Title: Plgrkt (Plasminogen receptor (KT)), Rattus norvegicus [D4ACN8]

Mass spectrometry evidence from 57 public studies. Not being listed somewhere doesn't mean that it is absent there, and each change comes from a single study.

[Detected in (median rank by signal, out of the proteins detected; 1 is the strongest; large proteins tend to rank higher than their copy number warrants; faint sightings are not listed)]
- kidney tubules | #830 of 5900 (1 study)
- glomerulus | #850 of 6200 (1 study)
- INS-1E cells | #960 of 6300 (2 studies, 600 to 1300)
- cerebellar white matter | #910 of 4900 (1 study)
- cerebral cortex | #860 of 3900 (1 study)
- cerebellum molecular layer | #1100 of 5100 (1 study)
- bone marrow mesenchymal stromal cells | #1400 of 7300 (1 study)
- spinal cord | #1300 of 5500 (4 studies, 840 to 2500)
- INS-1 832/13 cells | #1100 of 3200 (1 study)
- cortical neurons | #1400 of 4700 (1 study)
- skeletal muscle | #880 of 1700 (1 study)
- brain | #1200 of 3100 (6 studies, 840 to 1900)
- kidney | #1400 of 4000 (6 studies, 1100 to 2800)
- atrial cardiomyocytes | #1600 of 4400 (1 study)
- nucleus accumbens | #1900 of 5900 (2 studies, 1300 to 2500)
- spleen | #1500 of 2600 (1 study)
- hippocampus | #2000 of 4800 (7 studies, 1300 to 3800)
- liver | #1700 of 3300 (6 studies, 1200 to 2300)
- medial prefrontal cortex | #1900 of 4500 (1 study)
- heart | #2000 of 4400 (7 studies, 1100 to 2800)
- heart left ventricle | #1800 of 3600 (2 studies, 1700 to 1900)
- oligodendrocyte precursor cells | #1800 of 3400 (1 study)
- trigeminal ganglion | #2100 of 4800 (1 study)
- lateral septum | #1900 of 3800 (1 study)
- NR8383 cells | #2500 of 6000 (1 study)
- medial amygdala | #2400 of 4500 (1 study)
- cardiomyocytes | #2200 of 4000 (1 study)
- astrocytes | #2300 of 3700 (1 study)
- lung | #3100 of 6400 (2 studies, 1500 to 4800)
- cultured neuronal cells | #3100 of 6300 (1 study)
- primitive heart tube | #3400 of 7100 (1 study)
- left ventricle | #3000 of 5400 (1 study)
- INS-1 cells | #3000 of 5000 (1 study)
- left atrium | #3400 of 5600 (1 study)
- right atrium | #3700 of 5700 (1 study)
- heart primordium | #4600 of 7200 (1 study)
- neurointermediate lobe of pituitary | #4700 of 7400 (2 studies, 4500 to 4900)

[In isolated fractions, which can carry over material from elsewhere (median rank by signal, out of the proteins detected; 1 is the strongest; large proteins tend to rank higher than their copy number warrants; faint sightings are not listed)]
- INS-1E cells, nucleus | #270 of 9300 (1 study)
- INS-1E cells, membranes | #1100 of 9300 (1 study)
- L6 myoblasts, membranes | #1700 of 6200 (1 study)

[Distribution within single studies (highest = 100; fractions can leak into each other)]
- brain 100, skeletal muscle 57, kidney 53, liver 43, down to testis 6
- fractions of INS-1E cells: nucleus 100, whole 22, membranes 10

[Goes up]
- angiotumoroid (tumor cells plus microvascular fragments) vs tumor cell spheroid, in angiotumoroids of primary rat breast tumor cells co-cultured with adipose-derived microvascular fragments in low-attachment culture vs spheroids of primary rat breast tumor cells grown in low-attachment culture: 1.9-fold (n=4)
- angiotumoroid (tumor cells plus microvascular fragments) vs microvascular fragment spheroid, in angiotumoroids of primary rat breast tumor cells co-cultured with adipose-derived microvascular fragments in low-attachment culture vs spheroids of rat adipose-derived microvascular fragments grown in low-attachment culture: 1.6-fold (n=4)
- 7-day myotubes vs undifferentiated myoblasts, in membrane-enriched fraction of rat L6 myoblast cell line differentiated into myotubes: 1.4-fold (n=3)

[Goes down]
- ZSF1 obese HFpEF vs WKY control, in liver of rats: 2.1-fold (n=5)

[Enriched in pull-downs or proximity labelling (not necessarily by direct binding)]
- UV crosslinking vs no UV, after pacSph labelling, in streptavidin pull-downs of pacSph-labelled sphingolipid-protein complexes from Sgpl1-knockout rat Ins1E cells: 3.3-fold (n=4, technical repeats)

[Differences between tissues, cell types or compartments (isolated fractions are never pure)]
- brain vs liver, in Rattus norvegicus: 1.7-fold higher (n=3)
- membrane fraction vs total lysate, in Rattus norvegicus INS-1E cells: 2.7-fold lower (n=3)
- nucleus vs total lysate, in Rattus norvegicus INS-1E cells: 4.1-fold higher (n=3)
- kidney vs lung, in Rattus norvegicus: 2.5-fold higher (n=8, technical repeats)
- liver vs brain, in Rattus norvegicus: 2.4-fold lower (n=8, technical repeats)
- lung vs kidney, in Rattus norvegicus: 1.7-fold lower (n=4)
- testis vs liver, both fresh frozen, in Rattus norvegicus: 3.9-fold lower (n=4)